Title: Sptbn2 Spectrin beta chain, non-erythrocytic 2 in Rattus norvegicus

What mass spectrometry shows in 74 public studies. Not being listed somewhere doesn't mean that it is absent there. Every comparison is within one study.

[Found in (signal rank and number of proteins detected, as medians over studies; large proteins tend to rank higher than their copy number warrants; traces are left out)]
- lateral septum — no. 9 of 3800 (1 study)
- medial prefrontal cortex — no. 48 of 4500 (1 study)
- visual cortex — no. 42 of 1900 (1 study)
- frontal cortex — no. 86 of 5800 (2 studies, 48 to 120)
- neocortex — no. 72 of 3300 (1 study)
- hippocampus — no. 78 of 3800 (10 studies, middle half 31 to 210)
- medial amygdala — no. 91 of 4500 (1 study)
- brain — no. 160 of 2800 (7 studies, 59 to 300)
- nucleus accumbens — no. 240 of 5900 (2 studies, 80 to 400)
- lung — no. 160 of 2700 (1 study)
- cerebellum molecular layer — no. 240 of 5100 (1 study)
- cerebral cortex — no. 220 of 3900 (1 study)
- spinal cord — no. 270 of 5500 (4 studies, 180 to 1400)
- cerebellar white matter — no. 390 of 4900 (1 study)
- cortical neurons — no. 380 of 3300 (2 studies, 140 to 620)
- submandibular gland — no. 760 of 4700 (1 study)
- prostate — no. 780 of 3900 (1 study)
- spleen — no. 670 of 2600 (1 study)
- heart — no. 730 of 3100 (6 studies, 180 to 3100)
- kidney — no. 870 of 4000 (6 studies, 610 to 1600)
- neurointermediate lobe of pituitary — no. 1300 of 7400 (2 studies, 1200 to 1400)
- cardiomyocytes — no. 870 of 3500 (2 studies, 780 to 970)
- liver — no. 920 of 3300 (13 studies, middle half 750 to 1200)
- muscle — no. 680 of 1400 (1 study)
- plantaris muscle — no. 620 of 1100 (1 study)
- spinal dorsal horn — no. 770 of 1700 (1 study)
- skeletal muscle — no. 800 of 1700 (1 study)
- testis — no. 1100 of 3000 (4 studies, 730 to 3600)
- heart primordium — no. 1700 of 7200 (1 study)
- PC12 cells — no. 910 of 1900 (1 study)
- INS-1 832/13 cells — no. 1200 of 3200 (1 study)
- C6 cells — no. 820 of 1300 (1 study)
- right ventricle — no. 1300 of 3200 (2 studies, 510 to 2100)
- heart ventricle — no. 1100 of 2100 (1 study)
- trigeminal ganglion — no. 1700 of 4800 (1 study)
- primitive heart tube — no. 3200 of 7100 (1 study)
- kidney tubules — no. 3000 of 5900 (1 study)
- left atrium — no. 3400 of 5600 (1 study)
- INS-1E cells — no. 6200 of 10000 (1 study)

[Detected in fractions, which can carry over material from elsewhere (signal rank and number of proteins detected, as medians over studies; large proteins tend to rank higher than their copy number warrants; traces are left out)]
- cultured neurons, membranes — no. 27 of 2300 (1 study)
- prefrontal cortex, synaptosomes — no. 25 of 1800 (1 study)
- frontal cortex, synaptosomes — no. 64 of 6700 (1 study)
- hippocampus, synaptoneurosomes — no. 51 of 3800 (1 study)
- forebrain, postsynaptic density lattice — no. 36 of 360 (1 study)
- striatum, membranes — no. 160 of 2400 (1 study)
- kidney, mitochondria — no. 160 of 810 (1 study)
- hippocampus, synaptosomes — no. 420 of 2100 (1 study)
- spermatids, manchette — no. 410 of 1700 (1 study)
- brain, synaptic vesicles — no. 750 of 3200 (1 study)
- INS-1E cells, nucleus — no. 2100 of 9300 (1 study)

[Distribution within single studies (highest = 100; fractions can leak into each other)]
- brain 100, lung 42, heart 22, kidney 13, down to skeletal muscle 6
- kidney 100, testis 12
- brain 100, kidney 28, liver 21, testis 18
- fractions of INS-1E cells: nucleus 100, cytoplasm 18, whole 11, membranes 5

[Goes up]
- dexamethasone vs untreated, both at 24 h — primary liver sinusoidal endothelial cells from male Sprague Dawley rats, cultured on collagen — 1.3-fold (n=3)

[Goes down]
- NHE6 knockout vs wild type — hippocampus of 8.5-month-old male rats — 1.3-fold (n=7)

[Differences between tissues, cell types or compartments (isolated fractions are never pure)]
- brain vs liver — Rattus norvegicus — 4.1-fold higher (n=3)
- nucleus vs total lysate — Rattus norvegicus INS-1E cells — 8.8-fold higher (n=3)
- kidney vs lung — Rattus norvegicus — 2.8-fold lower (n=8, technical repeats)
- tubules vs glomeruli, after ex vivo perifusion — Rattus norvegicus — 3.6-fold higher (n=3)
- liver vs brain — Rattus norvegicus — 10-fold lower (n=8, technical repeats)
- lung vs kidney — Rattus norvegicus — quantified only in kidney (n=4)
- skeletal muscle vs heart — Rattus norvegicus — 3-fold lower (n=8, technical repeats)
- testis vs kidney — Rattus norvegicus — 7.9-fold lower (n=4)